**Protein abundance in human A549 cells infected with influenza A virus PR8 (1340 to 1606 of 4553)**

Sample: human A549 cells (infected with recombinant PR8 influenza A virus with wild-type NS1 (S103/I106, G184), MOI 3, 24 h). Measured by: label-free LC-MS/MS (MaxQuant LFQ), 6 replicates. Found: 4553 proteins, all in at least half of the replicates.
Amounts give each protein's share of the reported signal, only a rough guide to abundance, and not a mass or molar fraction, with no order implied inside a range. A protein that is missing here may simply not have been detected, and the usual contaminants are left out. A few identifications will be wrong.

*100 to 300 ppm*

* AP1M1
* FAM50A
* HSDL2
* KIF4A
* KLC1
* MRPL37
* PAPSS2
* RAB27B
* RAE1
* TRMT6

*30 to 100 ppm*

* AASDHPPT
* ABCD3
* ABHD14B
* ACBD5
* ACTL6A
* ADA
* ADI1
* ADK
* AHCYL1
* AIP
* ALCAM
* ANKFY1
* ANKLE2
* ANP32E
* ARF4
* ARL3
* ATOX1
* BCCIP
* BLTP3A
* BMS1
* BOP1
* BPNT1
* BROX
* C9orf78
* CAMK2D
* CAPG
* CARHSP1
* CBX5
* CCDC86
* CD109
* CDC42
* CELF1
* CFL2
* CHMP2A
* CHMP3
* CISD1
* CLPTM1
* CNTN1
* COASY
* COMT
* COPS5
* COPZ1
* COX6B1
* CPPED1
* CPSF3
* CPSF6
* CPSF7
* CPT1A
* CSTF3
* CTBP1
* CTNNB1
* CYB5R3
* DCTPP1
* DDX39A
* DDX54
* DESI1
* DHX30
* DLAT
* DMAP1
* DNAJC2
* DNMT1
* DOCK5
* DSP
* DTD1
* DUSP3
* DYNLRB1
* EFL1
* EHBP1
* EIF2B1
* EIF2B4
* EIF6
* ELP1
* EMG1
* ENO2
* ENSA
* ETHE1
* EXOC4
* FKBP10
* FKBP2
* GALNT2
* GATAD2A
* GATD3
* GET3
* GGH
* GLRX
* GNPDA1
* GRSF1
* GRWD1
* HAT1
* HERC2
* HINT2
* HK1
* HMGA1
* HMOX2
* HOOK3
* HSD17B11
* HSPA4L
* ILKAP
* ITGA2
* KIF2A
* KLC2
* KPNA4
* LARP4
* LMCD1
* LYPLA1
* MEMO1
* METAP1
* MRPL15
* MRPL3
* MRPL39
* MRPS23
* MRPS27
* MRPS5
* MRPS7
* MTHFD1L
* MTHFD2
* MTHFS
* MTPN
* MYH14
* NBEAL2
* NCBP1
* NCLN
* NDUFA12
* NDUFA4
* NDUFA5
* NDUFA6
* NDUFA8
* NDUFAF2
* NDUFB6
* NDUFB9
* NEMF
* NENF
* NFKB2
* NHLRC2
* NIFK
* NKRF
* NME4
* NOC4L
* NUFIP2
* NUP54
* NUP88
* NXF1
* OCIAD1
* OGT
* OSBP
* OXSR1
* PABPN1/BCL2L2
* PAK4
* PAPSS1
* PCM1
* PDCD6
* PDLIM7
* PDXDC1
* PGM3
* PGRMC2
* PICALM
* PIN1
* PITPNA
* PLPBP
* PLXNA1
* PMPCA
* PMVK
* POLDIP2
* POLR1A
* POLR2E
* PPIF
* PPP3CA
* PRMT3
* PRPF4
* PRPS2
* PRPSAP2
* PTGES2
* PTPN1
* PTRHD1
* PYCR2
* QDPR
* RAB18
* RAB34
* RAB35
* RAB3GAP1
* RANBP3
* RBBP4
* RFC2
* RFC5
* RHEB
* RHOC
* RIF1
* RPL37
* RRP1B
* RTN3
* SARS2
* SART1
* SCCPDH
* SEC16A
* SEC22B
* SEC63
* SEH1L
* SERPINB9
* SETD3
* SF3B6
* SH3BGRL
* SH3GL1/SH3GL2
* SHMT1
* SLC12A2
* SLC27A2
* SMARCC2
* SMCHD1
* SMS
* SNRNP40
* SNRPE
* SNW1
* SNX6
* SON
* SPTLC1
* SRI
* SRRM1
* SRSF11
* STAT3
* STIM1
* STK24
* STT3B
* SUMF2
* SUPT6H
* SWAP70
* SYMPK
* TACC2
* TBCD
* TIMM44
* TK1
* TM9SF3
* TMEM205
* TOMM20
* TRA2A
* TRMT10C
* TXLNA
* UBE2M
* UBE2V1
* UBLCP1
* UBQLN1
* UBTF
* UBXN1
* UCHL5
* UFL1
* UFM1
* UNC45A
* UQCRB
* USP15
* UTP15
* UTP20
* VPS13C
* WDR36
* XPO5
* YKT6
* YTHDF3
* ZC3H15
* ZC3HAV1L
* ZNF207